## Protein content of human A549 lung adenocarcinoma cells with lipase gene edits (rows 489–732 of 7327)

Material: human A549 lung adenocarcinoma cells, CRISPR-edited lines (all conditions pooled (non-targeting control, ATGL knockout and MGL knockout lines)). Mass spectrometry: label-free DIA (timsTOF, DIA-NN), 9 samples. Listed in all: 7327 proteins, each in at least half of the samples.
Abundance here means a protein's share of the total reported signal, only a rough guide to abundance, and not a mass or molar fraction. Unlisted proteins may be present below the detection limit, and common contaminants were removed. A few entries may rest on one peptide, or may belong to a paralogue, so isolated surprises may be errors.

| gene name | protein name | share (%) | seen in |
| --- | --- | --- | --- |
| SUPT16H | FACT complex subunit SPT16 | 0.036 | 9/9 |
| EHD2 | EH domain-containing protein 2 | 0.035 | 9/9 |
| CPLX2 | Complexin-2 | 0.035 | 9/9 |
| GLRX3 | Glutaredoxin-3 | 0.035 | 9/9 |
| COPA | Coatomer subunit alpha | 0.035 | 9/9 |
| HMGB1 | High mobility group protein B1 | 0.035 | 9/9 |
| HSPH1 | Heat shock protein 105 kDa | 0.035 | 9/9 |
| FKBP2 | Peptidyl-prolyl cis-trans isomerase FKBP2 | 0.035 | 9/9 |
| RAD23B | UV excision repair protein RAD23 homolog B | 0.035 | 9/9 |
| RCN1 | Reticulocalbin-1 | 0.035 | 9/9 |
| UBE2M | NEDD8-conjugating enzyme Ubc12 | 0.035 | 9/9 |
| RDX | Radixin | 0.035 | 9/9 |
| ACTN1 | Alpha-actinin-1 | 0.035 | 9/9 |
| PTGR1 | Prostaglandin reductase 1 | 0.035 | 9/9 |
| ACTA2/ACTG2 | Actin, aortic smooth muscle | 0.035 | 8/9 |
| PRMT1 | Protein arginine N-methyltransferase 1 | 0.035 | 9/9 |
| EHD1 | EH domain-containing protein 1 | 0.035 | 9/9 |
| CALM1/CALM2/CALM3 | Calmodulin-1 | 0.035 | 9/9 |
| EIF2S2 | Eukaryotic translation initiation factor 2 subunit 2 | 0.035 | 9/9 |
| S100A10 | Protein S100-A10 | 0.035 | 9/9 |
| HMGA1 | High mobility group protein HMG-I/HMG-Y | 0.035 | 9/9 |
| SUB1 | Activated RNA polymerase II transcriptional coactivator p15 | 0.035 | 9/9 |
| USP5 | Ubiquitin carboxyl-terminal hydrolase 5 | 0.034 | 9/9 |
| ASPH | Aspartyl/asparaginyl beta-hydroxylase | 0.034 | 9/9 |
| G3BP1 | Ras GTPase-activating protein-binding protein 1 | 0.034 | 9/9 |
| IPO7 | Importin-7 | 0.034 | 9/9 |
| VDAC3 | Non-selective voltage-gated ion channel VDAC3 | 0.034 | 9/9 |
| EIF4B | Eukaryotic translation initiation factor 4B | 0.034 | 9/9 |
| UQCRFS1 | Cytochrome b-c1 complex subunit Rieske, mitochondrial | 0.034 | 9/9 |
| CYB5B | Cytochrome b5 type B | 0.034 | 9/9 |
| UBQLN1 | Ubiquilin-1 | 0.034 | 9/9 |
| UBA2 | SUMO-activating enzyme subunit 2 | 0.034 | 9/9 |
| LMAN2 | Vesicular integral-membrane protein VIP36 | 0.033 | 9/9 |
| CNDP2 | Cytosolic non-specific dipeptidase | 0.033 | 9/9 |
| IMPDH2 | Inosine-5'-monophosphate dehydrogenase 2 | 0.033 | 9/9 |
| EIF6 | Eukaryotic translation initiation factor 6 | 0.033 | 9/9 |
| CCT5 | T-complex protein 1 subunit epsilon | 0.033 | 9/9 |
| CTSB | Cathepsin B | 0.033 | 9/9 |
| ARF4 | ADP-ribosylation factor 4 | 0.033 | 9/9 |
| DDT | D-dopachrome decarboxylase | 0.033 | 9/9 |
| ATP5PO | ATP synthase peripheral stalk subunit OSCP, mitochondrial | 0.033 | 9/9 |
| PSMC2 | 26S proteasome regulatory subunit 7 | 0.033 | 9/9 |
| STAT1 | Signal transducer and activator of transcription 1-alpha/beta | 0.033 | 9/9 |
| UGP2 | UTP--glucose-1-phosphate uridylyltransferase | 0.033 | 9/9 |
| NOLC1 | Nucleolar and coiled-body phosphoprotein 1 | 0.032 | 9/9 |
| DLD | Dihydrolipoyl dehydrogenase, mitochondrial | 0.032 | 9/9 |
| CDK1 | Cyclin-dependent kinase 1 | 0.032 | 9/9 |
| SNRPA1 | U2 small nuclear ribonucleoprotein A' | 0.032 | 9/9 |
| SQOR | Sulfide:quinone oxidoreductase, mitochondrial | 0.032 | 9/9 |
| RBM3 | RNA-binding protein 3 | 0.032 | 9/9 |
| RANBP1 | Ran-specific GTPase-activating protein | 0.032 | 9/9 |
| PSMD9 | 26S proteasome non-ATPase regulatory subunit 9 | 0.032 | 9/9 |
| SKP1 | S-phase kinase-associated protein 1 | 0.032 | 9/9 |
| MARCKS | Myristoylated alanine-rich C-kinase substrate | 0.032 | 9/9 |
| SRRM2 | Serine/arginine repetitive matrix protein 2 | 0.032 | 9/9 |
| MCM5 | DNA replication licensing factor MCM5 | 0.031 | 9/9 |
| ATP5MG | ATP synthase F(0) complex subunit g, mitochondrial | 0.031 | 9/9 |
| SF3B2 | Splicing factor 3B subunit 2 | 0.031 | 9/9 |
| PSME3 | Proteasome activator complex subunit 3 | 0.031 | 9/9 |
| PSMD13 | 26S proteasome non-ATPase regulatory subunit 13 | 0.031 | 9/9 |
| PDCD5 | Programmed cell death protein 5 | 0.031 | 9/9 |
| CAPRIN1 | Caprin-1 | 0.031 | 9/9 |
| PSAT1 | Phosphoserine aminotransferase | 0.031 | 9/9 |
| COX6C | Cytochrome c oxidase subunit 6C | 0.031 | 9/9 |
| NUCB1 | Nucleobindin-1 | 0.031 | 9/9 |
| CSDE1 | Cold shock domain-containing protein E1 | 0.031 | 9/9 |
| RPS10 | Small ribosomal subunit protein eS10 | 0.031 | 9/9 |
| HARS1 | Histidine--tRNA ligase, cytoplasmic | 0.031 | 9/9 |
| PSMD4 | 26S proteasome non-ATPase regulatory subunit 4 | 0.031 | 9/9 |
| MCM3 | DNA replication licensing factor MCM3 | 0.031 | 9/9 |
| TNPO1 | Transportin-1 | 0.031 | 9/9 |
| ATP5PD | ATP synthase peripheral stalk subunit d, mitochondrial | 0.03 | 9/9 |
| CRIP2 | Cysteine-rich protein 2 | 0.03 | 9/9 |
| PSME1 | Proteasome activator complex subunit 1 | 0.03 | 9/9 |
| GTF2I | General transcription factor II-I | 0.03 | 9/9 |
| AIMP2 | Aminoacyl tRNA synthase complex-interacting multifunctional protein 2 | 0.03 | 9/9 |
| SERPINB6 | Serpin B6 | 0.03 | 9/9 |
| GARS1 | Glycine--tRNA ligase | 0.03 | 9/9 |
| PSMD11 | 26S proteasome non-ATPase regulatory subunit 11 | 0.03 | 9/9 |
| CBX3 | Chromobox protein homolog 3 | 0.03 | 9/9 |
| MLEC | Malectin | 0.03 | 9/9 |
| ELAVL1 | ELAV-like protein 1 | 0.03 | 9/9 |
| RBBP7 | Histone-binding protein RBBP7 | 0.03 | 9/9 |
| YARS1 | Tyrosine--tRNA ligase, cytoplasmic | 0.03 | 9/9 |
| API5 | Apoptosis inhibitor 5 | 0.029 | 9/9 |
| PAFAH1B3 | Platelet-activating factor acetylhydrolase IB subunit alpha1 | 0.029 | 9/9 |
| TARS1 | Threonine--tRNA ligase 1, cytoplasmic | 0.029 | 9/9 |
| POTEF | POTE ankyrin domain family member F | 0.029 | 9/9 |
| NOP58 | Nucleolar protein 58 | 0.029 | 9/9 |
| NOP56 | Nucleolar protein 56 | 0.029 | 9/9 |
| ADSS2 | Adenylosuccinate synthetase isozyme 2 | 0.029 | 9/9 |
| PSMA2 | Proteasome subunit alpha type-2 | 0.029 | 9/9 |
| PRKCSH | Glucosidase 2 subunit beta | 0.029 | 9/9 |
| HACD3 | Very-long-chain (3R)-3-hydroxyacyl-CoA dehydratase 3 | 0.029 | 9/9 |
| PSMC3 | 26S proteasome regulatory subunit 6A | 0.029 | 9/9 |
| HNRNPA3 | Heterogeneous nuclear ribonucleoprotein A3 | 0.029 | 9/9 |
| MCM6 | DNA replication licensing factor MCM6 | 0.029 | 9/9 |
| BUB3 | Mitotic checkpoint protein BUB3 | 0.029 | 9/9 |
| CAPN2 | Calpain-2 catalytic subunit | 0.029 | 9/9 |
| FDPS | Farnesyl pyrophosphate synthase | 0.029 | 9/9 |
| RRM2 | Ribonucleoside-diphosphate reductase subunit M2 | 0.029 | 9/9 |
| DNAJB1 | DnaJ homolog subfamily B member 1 | 0.029 | 9/9 |
| GCLC | Glutamate--cysteine ligase catalytic subunit | 0.029 | 9/9 |
| DDX17 | Probable ATP-dependent RNA helicase DDX17 | 0.029 | 9/9 |
| SRC | Proto-oncogene tyrosine-protein kinase Src | 0.029 | 9/9 |
| CAPNS1 | Calpain small subunit 1 | 0.029 | 9/9 |
| AK3 | GTP:AMP phosphotransferase AK3, mitochondrial | 0.029 | 9/9 |
| EFHD2 | EF-hand domain-containing protein D2 | 0.029 | 9/9 |
| SYNGR2 | Synaptogyrin-2 | 0.028 | 9/9 |
| HNRNPH3 | Heterogeneous nuclear ribonucleoprotein H3 | 0.028 | 9/9 |
| TOP2A | DNA topoisomerase 2-alpha | 0.028 | 9/9 |
| SCAMP3 | Secretory carrier-associated membrane protein 3 | 0.028 | 9/9 |
| UQCRC2 | Cytochrome b-c1 complex subunit 2, mitochondrial | 0.028 | 9/9 |
| PSMB2 | Proteasome subunit beta type-2 | 0.028 | 9/9 |
| PSMB7 | Proteasome subunit beta type-7 | 0.028 | 9/9 |
| MAPRE1 | Microtubule-associated protein RP/EB family member 1 | 0.028 | 9/9 |
| IARS1 | Isoleucine--tRNA ligase, cytoplasmic | 0.028 | 9/9 |
| ABCE1 | ATP-binding cassette sub-family E member 1 | 0.028 | 9/9 |
| QARS1 | Glutamine--tRNA ligase | 0.028 | 9/9 |
| TXNDC5 | Thioredoxin domain-containing protein 5 | 0.028 | 9/9 |
| NASP | Nuclear autoantigenic sperm protein | 0.028 | 9/9 |
| RAB5A | Ras-related protein Rab-5A | 0.028 | 9/9 |
| FABP5 | Fatty acid-binding protein 5 | 0.028 | 9/9 |
| CORO1C | Coronin-1C | 0.028 | 9/9 |
| MYO1C | Unconventional myosin-Ic | 0.028 | 9/9 |
| TFRC | Transferrin receptor protein 1 | 0.028 | 9/9 |
| KHDRBS1 | KH domain-containing, RNA-binding, signal transduction-associated protein 1 | 0.028 | 9/9 |
| PDHB | Pyruvate dehydrogenase E1 component subunit beta, mitochondrial | 0.028 | 9/9 |
| PFDN2 | Prefoldin subunit 2 | 0.028 | 9/9 |
| CTPS1 | CTP synthase 1 | 0.028 | 9/9 |
| VPS26A | Vacuolar protein sorting-associated protein 26A | 0.028 | 9/9 |
| NDUFA4 | Cytochrome c oxidase subunit NDUFA4 | 0.028 | 9/9 |
| SEC24C | Protein transport protein Sec24C | 0.028 | 9/9 |
| NIT2 | Omega-amidase NIT2 | 0.028 | 9/9 |
| FARSB | Phenylalanine--tRNA ligase beta subunit | 0.027 | 9/9 |
| MGST1 | Microsomal glutathione S-transferase 1 | 0.027 | 9/9 |
| MTDH | Protein LYRIC | 0.027 | 9/9 |
| ACADVL | Very long-chain specific acyl-CoA dehydrogenase, mitochondrial | 0.027 | 9/9 |
| BLVRA | Biliverdin reductase A | 0.027 | 9/9 |
| RPL32 | Large ribosomal subunit protein eL32 | 0.027 | 9/9 |
| PDCD10 | Programmed cell death protein 10 | 0.027 | 9/9 |
| TMED9 | Transmembrane emp24 domain-containing protein 9 | 0.027 | 9/9 |
| SARNP | SAP domain-containing ribonucleoprotein | 0.027 | 9/9 |
| PSMC4 | 26S proteasome regulatory subunit 6B | 0.027 | 9/9 |
| POR | NADPH--cytochrome P450 reductase | 0.027 | 9/9 |
| ACAT1 | Acetyl-CoA acetyltransferase, mitochondrial | 0.027 | 9/9 |
| ITGA3 | Integrin alpha-3 | 0.027 | 9/9 |
| RAB2A | Ras-related protein Rab-2A | 0.027 | 9/9 |
| SAE1 | SUMO-activating enzyme subunit 1 | 0.027 | 9/9 |
| EIF4H | Eukaryotic translation initiation factor 4H | 0.027 | 9/9 |
| SMS | Spermine synthase | 0.027 | 9/9 |
| CDC37 | Hsp90 co-chaperone Cdc37 | 0.027 | 9/9 |
| COPB1 | Coatomer subunit beta | 0.027 | 9/9 |
| LTA4H | Leukotriene A-4 hydrolase | 0.027 | 9/9 |
| PCNP | PEST proteolytic signal-containing nuclear protein | 0.027 | 9/9 |
| PSMD3 | 26S proteasome non-ATPase regulatory subunit 3 | 0.027 | 9/9 |
| PGRMC2 | Membrane-associated progesterone receptor component 2 | 0.027 | 9/9 |
| GRSF1 | G-rich sequence factor 1 | 0.027 | 9/9 |
| COPB2 | Coatomer subunit beta' | 0.027 | 9/9 |
| TCEA1 | Transcription elongation factor A protein 1 | 0.026 | 9/9 |
| MCM2 | DNA replication licensing factor MCM2 | 0.026 | 9/9 |
| HSD17B10 | 3-hydroxyacyl-CoA dehydrogenase type-2 | 0.026 | 9/9 |
| CNN2 | Calponin-2 | 0.026 | 9/9 |
| CAPN1 | Calpain-1 catalytic subunit | 0.026 | 9/9 |
| LGALS3 | Galectin-3 | 0.026 | 9/9 |
| DNM1 | Dynamin-1 | 0.026 | 9/9 |
| BCLAF1 | Bcl-2-associated transcription factor 1 | 0.026 | 9/9 |
| LYN | Tyrosine-protein kinase Lyn | 0.026 | 9/9 |
| DNAJA2 | DnaJ homolog subfamily A member 2 | 0.026 | 9/9 |
| SAR1A | Small COPII coat GTPase SAR1A | 0.026 | 9/9 |
| TMEM109 | Voltage-gated monoatomic cation channel TMEM109 | 0.026 | 9/9 |
| PGAM5 | Serine/threonine-protein phosphatase PGAM5, mitochondrial | 0.026 | 9/9 |
| CACYBP | Calcyclin-binding protein | 0.026 | 9/9 |
| ME1 | NADP-dependent malic enzyme | 0.026 | 9/9 |
| COPG1 | Coatomer subunit gamma-1 | 0.026 | 9/9 |
| TRMT112 | Multifunctional methyltransferase subunit TRM112-like protein | 0.026 | 9/9 |
| CTNND1 | Catenin delta-1 | 0.026 | 9/9 |
| PFAS | Phosphoribosylformylglycinamidine synthase | 0.026 | 9/9 |
| COX7A2 | Cytochrome c oxidase subunit 7A2, mitochondrial | 0.026 | 9/9 |
| PPP1CA | Serine/threonine-protein phosphatase PP1-alpha catalytic subunit | 0.026 | 9/9 |
| RPS15 | Small ribosomal subunit protein uS19 | 0.025 | 9/9 |
| NARS1 | Asparagine--tRNA ligase, cytoplasmic | 0.025 | 9/9 |
| EIF3B | Eukaryotic translation initiation factor 3 subunit B | 0.025 | 9/9 |
| PRMT5 | Protein arginine N-methyltransferase 5 | 0.025 | 9/9 |
| CTNNA1 | Catenin alpha-1 | 0.025 | 9/9 |
| AIFM1 | Apoptosis-inducing factor 1, mitochondrial | 0.025 | 9/9 |
| HNRNPUL1 | Heterogeneous nuclear ribonucleoprotein U-like protein 1 | 0.025 | 9/9 |
| SNRPB | Small nuclear ribonucleoprotein-associated proteins B and B' | 0.025 | 9/9 |
| SCP2 | Sterol carrier protein 2 | 0.025 | 9/9 |
| LAMP1 | Lysosome-associated membrane glycoprotein 1 | 0.025 | 9/9 |
| ETF1 | Eukaryotic peptide chain release factor subunit 1 | 0.025 | 9/9 |
| FEN1 | Flap endonuclease 1 | 0.025 | 9/9 |
| PARP1 | Poly [ADP-ribose] polymerase 1 | 0.025 | 9/9 |
| RRBP1 | Ribosome-binding protein 1 | 0.025 | 9/9 |
| USP37 | Ubiquitin carboxyl-terminal hydrolase 37 | 0.025 | 9/9 |
| EIF3F | Eukaryotic translation initiation factor 3 subunit F | 0.025 | 9/9 |
| CHCHD3 | MICOS complex subunit MIC19 | 0.025 | 9/9 |
| RALY | RNA-binding protein Raly | 0.025 | 9/9 |
| MRPL12 | Large ribosomal subunit protein bL12m | 0.025 | 9/9 |
| GTPBP4 | GTP-binding protein 4 | 0.025 | 9/9 |
| RTCB | RNA-splicing ligase RtcB homolog | 0.024 | 9/9 |
| PRPF8 | Pre-mRNA-processing-splicing factor 8 | 0.024 | 9/9 |
| FDXR | NADPH:adrenodoxin oxidoreductase, mitochondrial | 0.024 | 9/9 |
| PTGES | Prostaglandin E synthase | 0.024 | 9/9 |
| SNRPD3 | Small nuclear ribonucleoprotein Sm D3 | 0.024 | 9/9 |
| CD151 | CD151 antigen | 0.024 | 9/9 |
| CLTB | Clathrin light chain B | 0.024 | 9/9 |
| TXNL1 | Thioredoxin-like protein 1 | 0.024 | 9/9 |
| DDB1 | DNA damage-binding protein 1 | 0.024 | 9/9 |
| PON2 | Serum paraoxonase/arylesterase 2 | 0.024 | 8/9 |
| GART | Trifunctional purine biosynthetic protein adenosine-3 | 0.024 | 9/9 |
| SYNCRIP | Heterogeneous nuclear ribonucleoprotein Q | 0.024 | 9/9 |
| DLST | Dihydrolipoyllysine-residue succinyltransferase component of 2-oxoglutarate dehydrogenase complex, mitochondrial | 0.024 | 9/9 |
| RPS27L | Ribosomal protein eS27-like | 0.024 | 9/9 |
| OCIAD1 | OCIA domain-containing protein 1 | 0.024 | 9/9 |
| EDF1 | Endothelial differentiation-related factor 1 | 0.024 | 9/9 |
| LMAN1 | Protein ERGIC-53 | 0.024 | 9/9 |
| AP2M1 | AP-2 complex subunit mu | 0.024 | 9/9 |
| OTUB1 | Ubiquitin thioesterase OTUB1 | 0.024 | 9/9 |
| MISP | Mitotic interactor and substrate of PLK1 | 0.024 | 9/9 |
| ANXA7 | Annexin A7 | 0.024 | 9/9 |
| SDHA | Succinate dehydrogenase [ubiquinone] flavoprotein subunit, mitochondrial | 0.024 | 9/9 |
| MYO1B | Unconventional myosin-Ib | 0.024 | 9/9 |
| NUDCD1 | NudC domain-containing protein 1 | 0.024 | 9/9 |
| PDLIM5 | PDZ and LIM domain protein 5 | 0.024 | 9/9 |
| ADH5 | Alcohol dehydrogenase class-3 | 0.024 | 9/9 |
| NDUFB11 | NADH dehydrogenase [ubiquinone] 1 beta subcomplex subunit 11, mitochondrial | 0.024 | 9/9 |
| PFDN1 | Prefoldin subunit 1 | 0.024 | 9/9 |
| OLA1 | Obg-like ATPase 1 | 0.024 | 9/9 |
| BZW1 | eIF5-mimic protein 2 | 0.024 | 9/9 |
| TMOD3 | Tropomodulin-3 | 0.024 | 9/9 |
| RPN2 | Dolichyl-diphosphooligosaccharide--protein glycosyltransferase subunit 2 | 0.024 | 9/9 |
| SPR | Sepiapterin reductase | 0.023 | 9/9 |
| ACAA2 | 3-ketoacyl-CoA thiolase, mitochondrial | 0.023 | 9/9 |
| IDH3A | Isocitrate dehydrogenase [NAD] subunit alpha, mitochondrial | 0.023 | 9/9 |
| GCN1 | Stalled ribosome sensor GCN1 | 0.023 | 9/9 |
| SUGT1 | Protein SGT1 homolog | 0.023 | 9/9 |
| EIF2A | Eukaryotic translation initiation factor 2A | 0.023 | 9/9 |
| NPEPPS | Puromycin-sensitive aminopeptidase | 0.023 | 9/9 |
| RPL38 | Large ribosomal subunit protein eL38 | 0.023 | 9/9 |
| USP10 | Ubiquitin carboxyl-terminal hydrolase 10 | 0.023 | 9/9 |
| JPT1 | Jupiter microtubule associated homolog 1 | 0.023 | 9/9 |
| PDAP1 | 28 kDa heat- and acid-stable phosphoprotein | 0.023 | 9/9 |
| TIAL1 | Nucleolysin TIAR | 0.023 | 9/9 |